## CHLD, Magnesium-chelatase subunit ChlD, chloroplastic in Arabidopsis thaliana [Q9SJE1]

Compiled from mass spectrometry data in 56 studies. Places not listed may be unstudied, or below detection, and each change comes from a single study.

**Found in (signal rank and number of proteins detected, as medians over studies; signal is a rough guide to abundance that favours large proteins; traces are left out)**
  shoot: no. 520 of 4400 (5 studies, 440 to 800)
  seedling: no. 500 of 3900 (20 studies, middle half 330 to 820)
  rosette: no. 490 of 2500 (5 studies, 230 to 570)
  leaf epidermis (Arabidopsis thaliana with Fusarium graminearum): no. 590 of 3600 (1 study)
  seedling (Arabidopsis thaliana with Actinacidiphila cocklensis): no. 580 of 2400 (1 study)
  leaf epidermis: no. 730 of 3700 (1 study)
  seedling (Arabidopsis thaliana with Actinacidiphila bryophytorum): no. 620 of 2400 (1 study)
  leaf: no. 700 of 2700 (12 studies, middle half 530 to 1100)
  whole plant: no. 1000 of 4900 (3 studies, 700 to 1700)

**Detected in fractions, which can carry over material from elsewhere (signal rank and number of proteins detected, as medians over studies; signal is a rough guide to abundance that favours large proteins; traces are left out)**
  leaf, chloroplasts: no. 190 of 1400 (1 study)
  leaf nuclei, nuclear extract: no. 250 of 1600 (1 study)
  chloroplasts: no. 740 of 3700 (1 study)
  shoot, thylakoids: no. 640 of 2600 (1 study)
  leaf, cell wall: no. 660 of 2300 (1 study)
  inflorescence, nuclei-enriched extract: no. 790 of 3200 (1 study)

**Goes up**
  seeds of Arabidopsis thaliana Col-0 | 48 h vs 26 h after imbibition | 4.8x (n=3)
  seeds of Arabidopsis thaliana Col-0 | 72 h vs 48 h after imbibition | 2.6x (n=3)
  seeds of Arabidopsis thaliana accession Col-0 | imbibed (48 h) vs after-ripened seeds, monosomal fraction | 8x (n=3)
  seedlings of Arabidopsis thaliana Col-0 | clpc1 mutant vs wild type | 1.6x (n=3)
  whole seedlings of Arabidopsis thaliana Col-0 grown 3 days in the dark | 24 h white light vs 0 h (etiolated) | 3.7x (n=3)
  whole seedlings of Arabidopsis thaliana Col-0 grown 3 days in the dark | 48 h white light vs 0 h (etiolated) | 5.9x (n=3)
  whole seedlings of Arabidopsis thaliana Col-0 grown 3 days in the dark | 72 h white light vs 0 h (etiolated) | 6.2x (n=3)
  whole seedlings of Arabidopsis thaliana Col-0 grown 3 days in the dark | 96 h white light vs 0 h (etiolated) | 7.1x (n=3)
  Arabidopsis thaliana cell suspension cultures | light-grown vs dark-grown | 1.7x (n=4)

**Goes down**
  seeds of Arabidopsis thaliana accession Cvi-0 vs seeds of Arabidopsis thaliana accession Col-0 | Cvi-0 vs Col-0, imbibed seeds, monosomal fraction | 12x (n=3)
  seeds of Arabidopsis thaliana accession Cvi-0 vs seeds of Arabidopsis thaliana accession Col-0 | Cvi-0 vs Col-0, imbibed seeds, polysomal fraction | 6.2x (n=3)
  seedlings of Arabidopsis thaliana Col-0 | 150 mM NaCl for 2 days vs untreated, in Col-0 | 4.2x (n=3)
  6-day-old Arabidopsis thaliana Col-0 seedlings | lincomycin vs untreated, in Col-0 | 4.8x (n=3)
  6-day-old Arabidopsis thaliana gun1-102 mutant seedlings | lincomycin vs untreated, in gun1-102 mutant | 4.2x (n=3)
  whole Arabidopsis thaliana plants | var1-1 mutant vs wild type, under cold stress at 12 °C | 1.5x (n=3)
  Arabidopsis thaliana Col-0 plants | carbon starvation vs control with carbon | 3.3x (n=4)
  Arabidopsis thaliana plants | nitrogen starvation vs control with nitrogen, in atg5 knockout | 6.5x (n=4)
  Arabidopsis thaliana plants | carbon starvation vs control with carbon, in atg7 knockout | 3.2x (n=4)
  Arabidopsis thaliana plants | nitrogen starvation vs control with nitrogen, in atg7 knockout | 8x (n=4); this study has 2 more such comparisons

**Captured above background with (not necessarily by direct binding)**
  anti-HA immunoprecipitates from Arabidopsis thaliana seedlings | 3HA-FBW2 pull-down vs Col-0 control | quantified only in FBW2 bait (n=4)
  anti-HA immunoprecipitates from Arabidopsis thaliana seedlings | 3HA-FBW2 pull-down in ago1-27 mutant vs Col-0 control | quantified only in FBW2 in ago1-27 (n=4)
  anti-GFP pull-downs from Arabidopsis thaliana seedlings | GFP-AGO1 pull-down vs Col-0 (no GFP) control pull-down, both after 1 h at 37°C | 12x (n=4)
  anti-GFP pull-downs from 7-day-old Arabidopsis thaliana seedlings expressing AP-3β-GFP vs anti-GFP pull-downs from 7-day-old Arabidopsis thaliana seedlings expressing GFP | AP-3β-GFP pull-down vs GFP alone | quantified only in AP-3β-GFP (n=2)